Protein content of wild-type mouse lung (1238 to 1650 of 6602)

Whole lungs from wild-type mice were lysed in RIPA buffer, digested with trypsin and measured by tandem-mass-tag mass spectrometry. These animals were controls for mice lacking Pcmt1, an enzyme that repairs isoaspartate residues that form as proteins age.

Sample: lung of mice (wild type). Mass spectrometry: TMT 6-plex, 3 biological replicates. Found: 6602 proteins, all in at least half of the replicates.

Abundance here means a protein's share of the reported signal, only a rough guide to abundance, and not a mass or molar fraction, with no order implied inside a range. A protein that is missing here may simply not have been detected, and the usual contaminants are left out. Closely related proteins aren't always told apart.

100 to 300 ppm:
- AP2-associated protein kinase 1 (Aak1)
- ATP-binding cassette sub-family F member 2 (Abcf2)
- Acyl-CoA dehydrogenase family member 10 (Acad10)
- Isobutyryl-CoA dehydrogenase, mitochondrial (Acad8)
- Golgi resident protein GCP60 (Acbd3)
- Apoptotic chromatin condensation inducer in the nucleus (Acin1)
- Acyl-coenzyme A thioesterase 9, mitochondrial (Acot9)
- Acetyl-coenzyme A synthetase, cytoplasmic (Acss2)
- Alpha-centractin (Actr1a)
- Activin receptor type-1-like (Acvrl1)
- Acylphosphatase-1 (Acyp1)
- Adenosine deaminase (Ada)
- Adhesion G protein-coupled receptor E5 (Adgre5)
- Adhesion G protein-coupled receptor F5 (Adgrf5)
- Adenylosuccinate synthetase isozyme 1 (Adss1)
- Acylglycerol kinase, mitochondrial (Agk)
- 1-acyl-sn-glycerol-3-phosphate acyltransferase gamma (Agpat3)
- 1-acyl-sn-glycerol-3-phosphate acyltransferase delta (Agpat4)
- Alkyldihydroxyacetonephosphate synthase, peroxisomal (Agps)
- AH receptor-interacting protein (Aip)
- Adenylate kinase isoenzyme 1 (Ak1)
- Aflatoxin B1 aldehyde reductase member 2 (Akr7a2)
- Rabankyrin-5 (Ankfy1)
- Ankyrin repeat domain-containing protein 13A (Ankrd13a)
- Acidic leucine-rich nuclear phosphoprotein 32 family member A (Anp32a)
- Acidic leucine-rich nuclear phosphoprotein 32 family member B (Anp32b)
- AP-2 complex subunit sigma (Ap2s1)
- AP-3 complex subunit mu-1 (Ap3m1)
- DNA repair nuclease/redox regulator APEX1 (Apex1)
- Apolipoprotein E (Apoe)
- Beta-2-glycoprotein 1 (Apoh)
- MICOS complex subunit Mic27 (Apool)
- Amyloid-beta precursor protein (App)
- DCC-interacting protein 13-alpha (Appl1)
- ADP-ribosylation factor 4 (Arf4)
- Rho GTPase-activating protein 17 (Arhgap17)
- Rho GTPase-activating protein 31 (Arhgap31)
- Rho guanine nucleotide exchange factor 6 (Arhgef6)
- E3 ubiquitin-protein ligase ARIH1 (Arih1)
- ADP-ribosylation factor-like protein 1 (Arl1)
- ADP-ribosylation factor-like protein 6-interacting protein 1 (Arl6ip1)
- Actin-related protein 2/3 complex subunit 5 (Arpc5)
- Actin-related protein 2/3 complex subunit 5-like protein (Arpc5l)
- Asparagine synthetase [glutamine-hydrolyzing] (Asns)
- Endoplasmic reticulum transmembrane helix translocase (Atp13a1)
- Sodium/potassium-transporting ATPase subunit alpha-2 (Atp1a2)
- ATPase inhibitor, mitochondrial (Atp5if1)
- ATP synthase F(0) complex subunit g, mitochondrial (Atp5mg)
- ATP synthase peripheral stalk subunit F6, mitochondrial (Atp5pf)
- V-type proton ATPase subunit D (Atp6v1d)
- V-type proton ATPase subunit H (Atp6v1h)
- Methylglutaconyl-CoA hydratase, mitochondrial (Auh)
- BAG family molecular chaperone regulator 1 (Bag1)
- Large proline-rich protein BAG6 (Bag6)
- Tyrosine-protein kinase BAZ1B (Baz1b)
- Branched-chain-amino-acid aminotransferase, mitochondrial (Bcat2)
- Bcl-2-associated transcription factor 1 (Bclaf1)
- Myc box-dependent-interacting protein 1 (Bin1)
- BPI fold-containing family B member 1 (Bpifb1)
- Mitotic checkpoint protein BUB3 (Bub3)
- Complement component 1 Q subcomponent-binding protein, mitochondrial (C1qbp)
- Calcium-binding protein 39 (Cab39)
- Cysteine--tRNA ligase, cytoplasmic (Cars1)
- Caspase-6 (Casp6)
- Caspase-8 (Casp8)
- Caveolae-associated protein 3 (Cavin3)
- E3 ubiquitin-protein ligase CBL (Cbl)
- PAT complex subunit CCDC47 (Ccdc47)
- Coiled-coil domain-containing protein 93 (Ccdc93)
- CD177 antigen (Cd177)
- H-2 class II histocompatibility antigen gamma chain (Cd74)
- Cdc42 effector protein 4 (Cdc42ep4)
- Cell division cycle 5-like protein (Cdc5l)
- CDP-diacylglycerol--inositol 3-phosphatidyltransferase (Cdipt)
- Cofilin-2 (Cfl2)
- Acidic mammalian chitinase (Chia)
- Charged multivesicular body protein 5 (Chmp5)
- Cysteine and histidine-rich domain-containing protein 1 (Chordc1)
- Chromatin target of PRMT1 protein (Chtop)
- CDGSH iron-sulfur domain-containing protein 2 (Cisd2)
- Creatine kinase U-type, mitochondrial (Ckmt1)
- C-type lectin domain family 14 member A (Clec14a)
- CAP-Gly domain-containing linker protein 2 (Clip2)
- 2',3'-cyclic-nucleotide 3'-phosphodiesterase (Cnp)
- Collagen alpha-2(VI) chain (Col6a2)
- Procollagen galactosyltransferase 1 (Colgalt1)
- Catechol O-methyltransferase (Comt)
- Coatomer subunit epsilon (Cope)
- Coatomer subunit gamma-2 (Copg2)
- COP9 signalosome complex subunit 3 (Cops3)
- Coronin-7 (Coro7)
- Cleavage and polyadenylation specificity factor subunit 6 (Cpsf6)
- Cellular retinoic acid-binding protein 1 (Crabp1)
- Carnitine O-acetyltransferase (Crat)
- Lambda-crystallin homolog (Cryl1)
- Cysteine sulfinic acid decarboxylase (Csad)
- Casein kinase II subunit alpha (Csnk2a1)
- CTP synthase 1 (Ctps1)
- CTP synthase 2 (Ctps2)
- Cathepsin Z (Ctsz)
- Cullin-2 (Cul2)
- Coxsackievirus and adenovirus receptor homolog (Cxadr)
- C-X-C motif chemokine 15 (Cxcl15)
- Cytochrome b5 type B (Cyb5b)
- NADH-cytochrome b5 reductase 1 (Cyb5r1)
- Cytochrome c1, heme protein, mitochondrial (Cyc1)
- Cytochrome P450 1A1 (Cyp1a1)
- Cytochrome P450 20A1 (Cyp20a1)
- Death-associated protein kinase 1 (Dapk1)
- m7GpppX diphosphatase (Dcps)
- Dynactin subunit 3 (Dctn3)
- L-xylulose reductase (Dcxr)
- ATP-dependent RNA helicase DDX3X (Ddx3x)
- DENN domain-containing protein 3 (Dennd3)
- ATP-dependent RNA helicase DHX29 (Dhx29)
- DnaJ homolog subfamily A member 1 (Dnaja1)
- DnaJ homolog subfamily C member 8 (Dnajc8)
- Developmentally-regulated GTP-binding protein 2 (Drg2)
- Cytoplasmic dynein 1 light intermediate chain 2 (Dync1li2)
- Eukaryotic translation initiation factor 3 subunit G (Eif3g)
- Eukaryotic initiation factor 4A-II (Eif4a2)
- Eukaryotic translation initiation factor 4 gamma 3 (Eif4g3)
- Neutrophil elastase (Elane)
- ER membrane protein complex subunit 1 (Emc1)
- Echinoderm microtubule-associated protein-like 4 (Eml4)
- Endoglin (Eng)
- Beta-enolase (Eno3)
- Ectonucleoside triphosphate diphosphohydrolase 1 (Entpd1)
- Epidermal growth factor receptor substrate 15 (Eps15)
- ELKS/Rab6-interacting/CAST family member 1 (Erc1)
- Erlin-2 (Erlin2)
- Envoplakin (Evpl)
- Exocyst complex component 5 (Exoc5)
- Junctional adhesion molecule A (F11r)
- Coagulation factor XIII A chain (F13a1)
- Fumarylacetoacetase (Fah)
- rRNA 2'-O-methyltransferase fibrillarin (Fbl)
- Filamin-binding LIM protein 1 (Fblim1)
- F-BAR domain only protein 2 (Fcho2)
- FK506-binding protein 15 (Fkbp15)
- Peptidyl-prolyl cis-trans isomerase FKBP1A (Fkbp1a)
- Fascin (Fscn1)
- Ferritin heavy chain (Fth1)
- FYVE and coiled-coil domain-containing protein 1 (Fyco1)
- GA-binding protein alpha chain (Gabpa)
- N-acetylgalactosamine kinase (Galk2)
- Glutamine amidotransferase-like class 1 domain-containing protein 3, mitochondrial (Gatd3)
- Lysophospholipase D GDPD1 (Gdpd1)
- ATPase GET3 (Get3)
- ARF GTPase-activating protein GIT2 (Git2)
- Beta-galactosidase (Glb1)
- Glutamine synthetase (Glul)
- Glia maturation factor gamma (Gmfg)
- Guanine nucleotide-binding protein subunit alpha-11 (Gna11)
- Guanine nucleotide-binding protein G(o) subunit alpha (Gnao1)
- N-acetylglucosamine-6-sulfatase (Gns)
- Glypican-4 (Gpc4)
- Gephyrin (Gphn)
- Retinoic acid-induced protein 3 (Gprc5a)
- Alanine aminotransferase 1 (Gpt)
- GrpE protein homolog 1, mitochondrial (Grpel1)
- Glycogen synthase kinase-3 beta (Gsk3b)
- Eukaryotic peptide chain release factor GTP-binding subunit ERF3A (Gspt1)
- Glutathione S-transferase theta-3 (Gstt3)
- Maleylacetoacetate isomerase (Gstz1)
- Beta-glucuronidase (Gusb)
- Very-long-chain (3R)-3-hydroxyacyl-CoA dehydratase 3 (Hacd3)
- Tyrosine-protein kinase HCK (Hck)
- Histone deacetylase 1 (Hdac1)
- Hepatocyte growth factor-regulated tyrosine kinase substrate (Hgs)
- Heterogeneous nuclear ribonucleoprotein L-like (Hnrnpll)
- Homer protein homolog 3 (Homer3)
- Protein Hook homolog 3 (Hook3)
- Hippocalcin-like protein 1 (Hpcal1)
- Very-long-chain 3-oxoacyl-CoA reductase (Hsd17b12)
- Heat shock-related 70 kDa protein 2 (Hspa2)
- Isoamyl acetate-hydrolyzing esterase 1 homolog (Iah1)
- Intercellular adhesion molecule 2 (Icam2)
- Interferon-induced 35 kDa protein homolog (Ifi35)
- Interferon-induced protein with tetratricopeptide repeats 3 (Ifit3)
- Immunoglobulin-binding protein 1 (Igbp1)
- Interferon-inducible GTPase 1 (Iigp1)
- Interleukin enhancer-binding factor 2 (Ilf2)
- Inosine-5'-monophosphate dehydrogenase 2 (Impdh2)
- Importin-7 (Ipo7)
- Inositol-3-phosphate synthase 1 (Isyna1)
- Integrin alpha-8 (Itga8)
- Integrin alpha-M (Itgam)
- Inositol 1,4,5-trisphosphate-gated calcium channel ITPR1 (Itpr1)
- Inositol 1,4,5-trisphosphate-gated calcium channel ITPR3 (Itpr3)
- Inositol 1,4,5-trisphosphate receptor-interacting protein-like 2 (Itpripl2)
- Junctional cadherin 5-associated protein (Jcad)
- 3-ketodihydrosphingosine reductase (Kdsr)
- Kinesin light chain 2 (Klc2)
- Mitochondrial proton/calcium exchanger protein (Letm1)
- Legumain (Lgmn)
- LIM and calponin homology domains-containing protein 1 (Limch1)
- U6 snRNA-associated Sm-like protein LSm2 (Lsm2)
- U6 snRNA-associated Sm-like protein LSm6 (Lsm6)
- Acyl-protein thioesterase 1 (Lypla1)
- Lymphatic vessel endothelial hyaluronic acid receptor 1 (Lyve1)
- Lysozyme C-2 (Lyz2)
- Mesencephalic astrocyte-derived neurotrophic factor (Manf)
- Microtubule-associated protein 1B (Map1b)
- Microtubule-associated protein 1S (Map1s)
- S-adenosylmethionine synthase isoform type-2 (Mat2a)
- DNA replication licensing factor MCM3 (Mcm3)
- Malignant T-cell-amplified sequence 1 (Mcts1)
- Lactadherin (Mfge8)
- Transport and Golgi organization protein 1 homolog (Mia3)
- MICOS complex subunit MIC13 (Micos13)
- Malectin (Mlec)
- Matrix metalloproteinase-9 (Mmp9)
- MOB-like protein phocein (Mob4)
- 55 kDa erythrocyte membrane protein (Mpp1)
- Monofunctional C1-tetrahydrofolate synthase, mitochondrial (Mthfd1l)
- Phosphatidylinositol-3,5-bisphosphate 3-phosphatase MTMR2 (Mtmr2)
- Serine/threonine-protein kinase mTOR (Mtor)
- Myotrophin (Mtpn)
- Metaxin-1 (Mtx1)
- Myeloid-derived growth factor (Mydgf)
- Unconventional myosin-XVIIIa (Myo18a)
- N-acetylated-alpha-linked acidic dipeptidase 2 (Naalad2)
- Nucleosome assembly protein 1-like 4 (Nap1l4)
- ATP-dependent (S)-NAD(P)H-hydrate dehydratase (Naxd)
- Neutrophil cytosol factor 2 (Ncf2)
- SH2/SH3 adapter protein Nck1 (Nck1)
- Cytoplasmic protein NCK2 (Nck2)
- Protein NDRG2 (Ndrg2)
- NADH dehydrogenase [ubiquinone] 1 alpha subcomplex subunit 10, mitochondrial (Ndufa10)
- NADH dehydrogenase [ubiquinone] 1 alpha subcomplex subunit 5 (Ndufa5)
- NADH dehydrogenase [ubiquinone] 1 alpha subcomplex subunit 6 (Ndufa6)
- NADH dehydrogenase [ubiquinone] 1 alpha subcomplex subunit 8 (Ndufa8)
- NADH dehydrogenase [ubiquinone] 1 beta subcomplex subunit 9 (Ndufb9)
- NADH dehydrogenase [ubiquinone] iron-sulfur protein 4, mitochondrial (Ndufs4)
- NADH dehydrogenase [ubiquinone] flavoprotein 2, mitochondrial (Ndufv2)
- Serine/threonine-protein kinase Nek7 (Nek7)
- Nexilin (Nexn)
- Protein NipSnap homolog 3B (Nipsnap3b)
- Omega-amidase NIT2 (Nit2)
- Nucleolar protein 56 (Nop56)
- Nucleolar protein 58 (Nop58)
- NPC intracellular cholesterol transporter 1 (Npc1)
- Probable aminopeptidase NPEPL1 (Npepl1)
- Ribosyldihydronicotinamide dehydrogenase [quinone] (Nqo2)
- RNA cytosine C(5)-methyltransferase NSUN2 (Nsun2)
- 5'(3')-deoxyribonucleotidase, cytosolic type (Nt5c)
- NEDD8 ultimate buster 1 (Nub1)
- Nucleobindin-2 (Nucb2)
- Cleavage and polyadenylation specificity factor subunit 5 (Nudt21)
- Nuclear pore complex protein Nup107 (Nup107)
- Nuclear pore complex protein Nup155 (Nup155)
- Serine/threonine-protein kinase OSR1 (Oxsr1)
- Paralemmin-1 (Palm)
- Bifunctional 3'-phosphoadenosine 5'-phosphosulfate synthase 2 (Papss2)
- Poly [ADP-ribose] polymerase 1 (Parp1)
- Protein mono-ADP-ribosyltransferase PARP14 (Parp14)
- Protein mono-ADP-ribosyltransferase PARP9 (Parp9)
- Protein polybromo-1 (Pbrm1)
- Protein-L-isoaspartate(D-aspartate) O-methyltransferase (Pcmt1)
- 28 kDa heat- and acid-stable phosphoprotein (Pdap1)
- Programmed cell death protein 6 (Pdcd6)
- PDZ and LIM domain protein 7 (Pdlim7)
- Sister chromatid cohesion protein PDS5 homolog A (Pds5a)
- Pyridoxal kinase (Pdxk)
- Xaa-Pro dipeptidase (Pepd)
- Phosphoribosylformylglycinamidine synthase (Pfas)
- Prefoldin subunit 5 (Pfdn5)
- ATP-dependent 6-phosphofructokinase, muscle type (Pfkm)
- Phosphoglycerate mutase 1 (Pgam1)
- D-3-phosphoglycerate dehydrogenase (Phgdh)
- Pleckstrin homology-like domain family B member 2 (Phldb2)
- Phosphatidylinositol 4-kinase alpha (Pi4ka)
- Phosphatidylinositol 3-kinase catalytic subunit type 3 (Pik3c3)
- Presequence protease, mitochondrial (Pitrm1)
- Serine/threonine-protein kinase N1 (Pkn1)
- Serine/threonine-protein kinase N2 (Pkn2)
- Phospholipase B-like 1 (Plbd1)
- 1-phosphatidylinositol 4,5-bisphosphate phosphodiesterase delta-1 (Plcd1)
- DNA-directed RNA polymerase II subunit RPB1 (Polr2a)
- Peptidyl-prolyl cis-trans isomerase H (Ppih)
- Protein phosphatase 1A (Ppm1a)
- Protein phosphatase 1 regulatory subunit 12C (Ppp1r12c)
- Serine/threonine-protein phosphatase 5 (Ppp5c)
- Phosphatidylinositol 3,4,5-trisphosphate-dependent Rac exchanger 2 protein (Prex2)
- 5'-AMP-activated protein kinase subunit gamma-1 (Prkag1)
- Protein kinase C delta type (Prkcd)
- Pre-mRNA-processing factor 40 homolog A (Prpf40a)
- Ribose-phosphate pyrophosphokinase 2 (Prps2)
- Protein PRRC2C (Prrc2c)
- Peroxiredoxin-like 2A (Prxl2a)
- Proteasome subunit alpha type-2 (Psma2)
- Proteasome subunit alpha type-5 (Psma5)
- Proteasome subunit beta type-10 (Psmb10)
- Proteasome subunit beta type-4 (Psmb4)
- 26S proteasome non-ATPase regulatory subunit 5 (Psmd5)
- 26S proteasome non-ATPase regulatory subunit 9 (Psmd9)
- Prostaglandin E synthase 3 (Ptges3)
- Serine/threonine-protein phosphatase 2A activator (Ptpa)
- Tyrosine-protein phosphatase non-receptor type 23 (Ptpn23)
- Receptor-type tyrosine-protein phosphatase C (Ptprc)
- Peroxidasin homolog (Pxdn)
- Ras-related protein Rab-10 (Rab10)
- Ras-related protein Rab-1A (Rab1a)
- Ras-related protein Rab-35 (Rab35)
- Rab3 GTPase-activating protein non-catalytic subunit (Rab3gap2)
- Ras-related protein Rab-8A (Rab8a)
- Ras-related protein Ral-B (Ralb)
- Ran-binding protein 3 (Ranbp3)
- Ras-related protein Rap-1b (Rap1b)
- Histone-binding protein RBBP4 (Rbbp4)
- RNA-binding protein 3 (Rbm3)
- RNA-binding protein 8A (Rbm8a)
- GTP-binding protein Rheb (Rheb)
- Regulator of microtubule dynamics protein 2 (Rmdn2)
- Large ribosomal subunit protein eL29 (Rpl29)
- Large ribosomal subunit protein eL38 (Rpl38)
- Large ribosomal subunit protein P2 (Rplp2)
- Small ribosomal subunit protein uS11 (Rps14)
- Small ribosomal subunit protein uS10 (Rps20)
- Small ribosomal subunit protein eS28 (Rps28)
- Small ribosomal subunit protein uS14 (Rps29)
- Small ribosomal subunit protein uS7 (Rps5)
- Reticulon-4 (Rtn4)
- Protein S100-A8 (S100a8)
- Sterile alpha motif domain-containing protein 9-like (Samd9l)
- Sorting and assembly machinery component 50 homolog (Samm50)
- Secernin-1 (Scrn1)
- Succinate dehydrogenase [ubiquinone] cytochrome b small subunit, mitochondrial (Sdhd)
- Protein SEC13 homolog (Sec13)
- SEC14-like protein 4 (Sec14l4)
- Vesicle-trafficking protein SEC22b (Sec22b)
- Protein transport protein Sec23A (Sec23a)
- Translocation protein SEC63 homolog (Sec63)
- Septin-10 (Septin10)
- Pigment epithelium-derived factor (Serpinf1)
- Splicing factor 3A subunit 3 (Sf3a3)
- Pulmonary surfactant-associated protein A (Sftpa1)
- Endophilin-B2 (Sh3glb2)
- Solute carrier family 12 member 2 (Slc12a2)
- Mitochondrial dicarboxylate carrier (Slc25a10)
- Band 3 anion transport protein (Slc4a1)
- SWI/SNF-related matrix-associated actin-dependent regulator of chromatin subfamily A member 5 (Smarca5)
- Structural maintenance of chromosomes flexible hinge domain-containing protein 1 (Smchd1)
- Sphingomyelin phosphodiesterase 2 (Smpd2)
- Small nuclear ribonucleoprotein Sm D3 (Snrpd3)
- NHP2-like protein 1 (Snu13)
- SNW domain-containing protein 1 (Snw1)
- Sorting nexin-3 (Snx3)
- Sorting nexin-4 (Snx4)
- Sterol O-acyltransferase 1 (Soat1)
- Sorbitol dehydrogenase (Sord)
- SPARC (Sparc)
- Cytospin-A (Specc1l)
- Spectrin beta chain, erythrocytic (Sptb)
- Serine palmitoyltransferase 2 (Sptlc2)
- Proto-oncogene tyrosine-protein kinase Src (Src)
- SLIT-ROBO Rho GTPase-activating protein 2 (Srgap2)
- Serine/arginine-rich splicing factor 7 (Srsf7)
- Signal transducing adapter molecule 1 (Stam)
- Stromal interaction molecule 1 (Stim1)
- Stomatin-like protein 2, mitochondrial (Stoml2)
- Synapse-associated protein 1 (Syap1)
- Nesprin-1 (Syne1)
- Synaptojanin-1 (Synj1)
- Transforming acidic coiled-coil-containing protein 1 (Tacc1)
- Serine/threonine-protein kinase TAO3 (Taok3)
- Tubulin-specific chaperone A (Tbca)
- Tubulin-folding cofactor B (Tbcb)
- Mitochondrial import inner membrane translocase subunit TIM44 (Timm44)
- Transmembrane 9 superfamily member 4 (Tm9sf4)
- Transmembrane emp24 domain-containing protein 5 (Tmed5)
- Transmembrane emp24 domain-containing protein 9 (Tmed9)
- Lamina-associated polypeptide 2, isoforms alpha/zeta (Tmpo)
- Transportin-1 (Tnpo1)
- Toll-interacting protein (Tollip)
- Tropomyosin alpha-1 chain (Tpm1)
- Tripeptidyl-peptidase 1 (Tpp1)
- Trafficking protein particle complex subunit 4 (Trappc4)
- Tripartite motif-containing protein 3 (Trim3)
- Tumor susceptibility gene 101 protein (Tsg101)
- Translin-associated protein X (Tsnax)
- Tubulin beta-6 chain (Tubb6)
- Elongation factor Tu, mitochondrial (Tufm)
- Thioredoxin reductase 1, cytoplasmic (Txnrd1)
- Splicing factor U2AF 65 kDa subunit (U2af2)
- U2 snRNP-associated SURP motif-containing protein (U2surp)
- Uveal autoantigen with coiled-coil domains and ankyrin repeats (Uaca)
- NEDD8-activating enzyme E1 catalytic subunit (Uba3)
- Ubiquitin-like modifier-activating enzyme 6 (Uba6)
- Ubiquitin-conjugating enzyme E2 H (Ube2h)
- SUMO-conjugating enzyme UBC9 (Ube2i)
- Ubiquitin-conjugating enzyme E2 K (Ube2k)
- Ubiquitin-protein ligase E3A (Ube3a)
- UBX domain-containing protein 1 (Ubxn1)
- Ubiquitin carboxyl-terminal hydrolase isozyme L1 (Uchl1)
- UDP-glucose 6-dehydrogenase (Ugdh)
- Cytochrome b-c1 complex subunit Rieske, mitochondrial (Uqcrfs1)
- Uroporphyrinogen decarboxylase (Urod)
- Prefoldin subunit 3 (Vbp1)
- Vacuolar protein-sorting-associated protein 25 (Vps25)
- Vacuolar protein sorting-associated protein 26B (Vps26b)
- VPS35 endosomal protein-sorting factor-like (Vps35l)
- Vacuolar protein-sorting-associated protein 36 (Vps36)
- Vacuolar protein sorting-associated protein 4B (Vps4b)
- Vacuolar protein sorting-associated protein VTA1 homolog (Vta1)
- WASH complex subunit 4 (Washc4)
- WASH complex subunit 5 (Washc5)
- WW domain-binding protein 2 (Wbp2)
- Serine/threonine-protein kinase WNK1 (Wnk1)
- 5'-3' exoribonuclease 2 (Xrn2)
- 14-3-3 protein beta/alpha (Ywhab)
- CAAX prenyl protease 1 homolog (Zmpste24)